Homo sapiens GOLGA6L6 – Golgin subfamily A member 6-like protein 6 [A8MZA4]

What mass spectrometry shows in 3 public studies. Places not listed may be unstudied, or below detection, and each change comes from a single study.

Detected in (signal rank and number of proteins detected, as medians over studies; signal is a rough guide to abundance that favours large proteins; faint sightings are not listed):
- sperm: rank 3000 of 6800 (2 studies, 2700 to 3400)

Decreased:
- full-thickness skin biopsies from leg wounds of healthy older adults | 2 days after wounding vs 1 day after wounding | 2.4-fold (n=14)
- full-thickness skin biopsies from leg wounds of healthy older adults | 7 days after wounding vs 1 day after wounding | 2.6-fold (n=14)